Title: REC1 – Protein REDUCED CHLOROPLAST COVERAGE 1, Arabidopsis thaliana

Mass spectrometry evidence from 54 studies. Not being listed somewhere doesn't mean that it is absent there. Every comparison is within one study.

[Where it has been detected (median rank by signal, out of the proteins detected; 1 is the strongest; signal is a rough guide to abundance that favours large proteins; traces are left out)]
- seedling	rank 590 of 4000 (17 studies, middle half 440 to 870)
- rosette	rank 570 of 2500 (5 studies, 380 to 960)
- seedling (Arabidopsis thaliana with Actinacidiphila cocklensis)	rank 800 of 2400 (1 study)
- whole plant	rank 1100 of 4600 (5 studies, 410 to 1800)
- leaf	rank 870 of 2600 (10 studies, middle half 620 to 1100)
- seedling (Arabidopsis thaliana with Actinacidiphila bryophytorum)	rank 880 of 2400 (1 study)
- shoot	rank 1300 of 4400 (5 studies, 320 to 2600)
- leaf epidermis	rank 2500 of 3700 (1 study)

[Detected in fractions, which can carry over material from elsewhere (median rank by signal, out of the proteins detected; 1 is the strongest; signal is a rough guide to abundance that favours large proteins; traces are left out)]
- leaf, cell wall	rank 240 of 2300 (1 study)
- leaf, membranes	rank 330 of 2000 (2 studies, 31 to 640)
- leaf nuclei, nuclear extract	rank 290 of 1600 (1 study)
- chloroplasts	rank 910 of 3700 (1 study)

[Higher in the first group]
- 48 h vs 26 h after imbibition [seeds of Arabidopsis thaliana Col-0]: 4× (n=3)
- imbibed (48 h) vs after-ripened seeds, monosomal fraction [seeds of Arabidopsis thaliana accession Col-0]: 33× (n=3)
- imbibed (48 h) vs freshly harvested seeds, polysomal fraction [seeds of Arabidopsis thaliana accession Col-0]: 34× (n=3)

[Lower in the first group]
- Cvi-0 vs Col-0, imbibed seeds, monosomal fraction [seeds of Arabidopsis thaliana accession Cvi-0 vs seeds of Arabidopsis thaliana accession Col-0]: 18× (n=3)
- Cvi-0 vs Col-0, imbibed seeds, polysomal fraction [seeds of Arabidopsis thaliana accession Cvi-0 vs seeds of Arabidopsis thaliana accession Col-0]: 8.8× (n=3)
- bpg2 mutant with heterozygous uS10c deletion vs wild type [3-day-old Arabidopsis thaliana seedlings]: 2.6× (n=3)
- 150 mM NaCl for 2 days vs untreated, in Col-0 [seedlings of Arabidopsis thaliana Col-0]: 2.3× (n=3)
- lincomycin vs untreated, in Col-0 [6-day-old Arabidopsis thaliana Col-0 seedlings]: 31× (n=3)
- lincomycin vs untreated, in gun1-102 mutant [6-day-old Arabidopsis thaliana gun1-102 mutant seedlings]: 59× (n=3)
- var1-1 mutant vs wild type, under cold stress at 12 °C [whole Arabidopsis thaliana plants]: 1.5× (n=3)
- carbon starvation vs control with carbon [Arabidopsis thaliana Col-0 plants]: 12× (n=4)
- nitrogen starvation vs control with nitrogen [Arabidopsis thaliana Col-0 plants]: 1.6× (n=4)
- carbon starvation vs control with carbon, in atg5 knockout [Arabidopsis thaliana plants]: 6.1× (n=4)
- nitrogen starvation vs control with nitrogen, in atg5 knockout [Arabidopsis thaliana plants]: 3.2× (n=4); this study has 4 more such comparisons

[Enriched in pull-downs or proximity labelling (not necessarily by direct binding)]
- YFP-PAD4 pull-down vs YFP alone [GFP-trap pull-downs from rosette leaves of Arabidopsis thaliana 6 h after Pf0-1 avrRps4 infiltration]: 5.4× (n=4)
- Tic22-TurboID vs no TurboID, Col-0, high light [streptavidin pull-downs of biotinylated proteins from leaves of Arabidopsis thaliana plants]: quantified only in Tic22-TID Col-0 HL (n=3)
- AP-3β-GFP pull-down vs GFP alone [anti-GFP pull-downs from 7-day-old Arabidopsis thaliana seedlings expressing AP-3β-GFP vs anti-GFP pull-downs from 7-day-old Arabidopsis thaliana seedlings expressing GFP]: quantified only in AP-3β-GFP (n=2)
- SWP73A-YFP pull-down vs YFP-only control [anti-GFP pull-downs from three-week-old Arabidopsis thaliana plants]: 2.1× (n=6)
- SWP73B-YFP pull-down vs YFP-only control [anti-GFP pull-downs from three-week-old Arabidopsis thaliana plants]: 2× (n=6)
- TML-AP-2μ-linker-GFP pull-down vs Col-0 control pull-down [anti-GFP pull-downs from 5-day-old Arabidopsis thaliana seedlings]: 2.2× (n=3)
- AHA-labelled click enrichment vs no-AHA control [click-enriched newly synthesized proteins from Arabidopsis thaliana seedlings]: 2× (n=4)